## Rattus norvegicus Actin-related protein 10 (Actr10)

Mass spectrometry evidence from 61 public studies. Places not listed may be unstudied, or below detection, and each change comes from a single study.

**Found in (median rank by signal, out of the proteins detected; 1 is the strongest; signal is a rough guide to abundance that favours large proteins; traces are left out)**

- spermatids [rank 380 of 4200 (1 study)]
- spermatocytes [rank 420 of 4300 (1 study)]
- neurointermediate lobe of pituitary [rank 900 of 7400 (2 studies, 880 to 920)]
- Sertoli cells [rank 920 of 4400 (1 study)]
- trigeminal ganglion [rank 1300 of 4800 (1 study)]
- frontal cortex [rank 1400 of 5800 (2 studies, 1100 to 1700)]
- cortical neurons [rank 1100 of 3300 (2 studies, 910 to 1300)]
- INS-1E cells [rank 1600 of 6300 (2 studies, 1500 to 1700)]
- lung [rank 1800 of 7600 (2 studies, 1600 to 2000)]
- cerebral cortex [rank 1400 of 3900 (1 study)]
- brain [rank 1300 of 3300 (5 studies, 1100 to 2400)]
- astrocytes [rank 1400 of 3700 (1 study)]
- testis [rank 1600 of 4400 (2 studies, 1500 to 1600)]
- medial amygdala [rank 1700 of 4500 (1 study)]
- neocortex [rank 1500 of 3300 (1 study)]
- right atrium [rank 2000 of 5700 (1 study)]
- PC12 cells [rank 1600 of 3700 (2 studies, 1100 to 2000)]
- left atrium [rank 2000 of 5600 (1 study)]
- hippocampus [rank 1800 of 4600 (8 studies, middle half 1500 to 2000)]
- RCS cells [rank 1500 of 3400 (1 study)]
- spinal cord [rank 2200 of 6700 (2 studies, 2000 to 2500)]
- cultured neuronal cells [rank 2200 of 6300 (1 study)]
- heart [rank 2000 of 4600 (5 studies, 1100 to 2900)]
- right ventricle [rank 2100 of 5300 (1 study)]
- nucleus accumbens [rank 2300 of 5900 (2 studies, 2200 to 2400)]
- R28 cells [rank 1900 of 4200 (1 study)]
- INS-1 cells [rank 2100 of 5000 (1 study)]
- skeletal muscle [rank 1800 of 3400 (1 study)]
- left ventricle [rank 2300 of 5400 (1 study)]
- cardiomyocytes [rank 2000 of 4000 (3 studies, 1600 to 2700)]
- glomerulus [rank 2500 of 6200 (1 study)]
- kidney tubules [rank 2500 of 5900 (1 study)]
- cardiac fibroblasts [rank 1700 of 2800 (1 study)]
- submandibular gland [rank 2200 of 4700 (1 study)]
- liver [rank 2300 of 4600 (3 studies, 2200 to 5000)]
- NR8383 cells [rank 2600 of 6000 (1 study)]
- cerebellar white matter [rank 2500 of 4900 (1 study)]
- primitive heart tube [rank 3100 of 7100 (1 study)]
- heart left ventricle [rank 2400 of 3900 (1 study)]
- cerebellum molecular layer [rank 2800 of 5100 (1 study)]
- heart primordium [rank 3500 of 7200 (1 study)]
- bone marrow mesenchymal stromal cells [rank 3500 of 7300 (1 study)]
- kidney [rank 3500 of 7300 (3 studies, 2100 to 3700)]
- thymus [rank 2600 of 3800 (1 study)]
- medial prefrontal cortex [rank 3100 of 4500 (1 study)]
- atrial cardiomyocytes [rank 3000 of 4400 (1 study)]

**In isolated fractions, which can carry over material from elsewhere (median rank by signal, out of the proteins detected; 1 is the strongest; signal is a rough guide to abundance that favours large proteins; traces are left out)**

- INS-1E cells, cytoplasm [rank 1000 of 6800 (1 study)]
- brain, synaptic vesicles [rank 740 of 3200 (1 study)]
- INS-1E cells, nucleus [rank 1900 of 9300 (1 study)]
- frontal cortex, synaptosomes [rank 1800 of 6700 (1 study)]

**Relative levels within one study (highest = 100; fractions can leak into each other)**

- fractions of INS-1E cells: cytoplasm 100, nucleus 46, whole 43, membranes 14

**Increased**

- doxorubicin vs saline, in hearts of young Sprague-Dawley rats, males and females pooled: 1.5× (n=6)
- 7-day myotubes vs undifferentiated myoblasts, in membrane-enriched fraction of rat L6 myoblast cell line differentiated into myotubes: 1.6× (n=3)

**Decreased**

- Torin1 vs untreated, wild type, in rat RCS chondrosarcoma cells: 1.5× (n=4)

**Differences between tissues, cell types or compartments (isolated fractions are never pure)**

- brain vs liver, in Rattus norvegicus: 1.8× higher (n=3)
- cytoplasm vs total lysate, in Rattus norvegicus INS-1E cells: 1.8× higher (n=3)
- membrane fraction vs total lysate, in Rattus norvegicus INS-1E cells: 3.8× lower (n=3)
- testis vs kidney, in Rattus norvegicus: 1.6× higher (n=4)

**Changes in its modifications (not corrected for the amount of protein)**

- S414 phosphorylation (Q5M9F7): aripiprazole vs untreated, in differentiated rat L6 myotubes: 2× lower (n=4)